Signal recognition particle 54 kDa protein (C4B63_28g101) in Trypanosoma cruzi

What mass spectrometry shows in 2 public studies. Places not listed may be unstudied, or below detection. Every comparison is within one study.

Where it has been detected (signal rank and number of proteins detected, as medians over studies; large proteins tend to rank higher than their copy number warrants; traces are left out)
* cultured cells | #860 of 3200 (1 study)
* cultured cells (Trypanosoma cruzi with Rattus norvegicus) | #1200 of 3100 (1 study)
* trypomastigotes | #1200 of 2300 (1 study)

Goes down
* Trypanosoma cruzi Sylvio X10 metacyclic trypomastigotes purified from culture vs Trypanosoma cruzi Sylvio X10 epimastigotes from axenic culture | metacyclic trypomastigotes vs epimastigotes | 1.6x (n=4)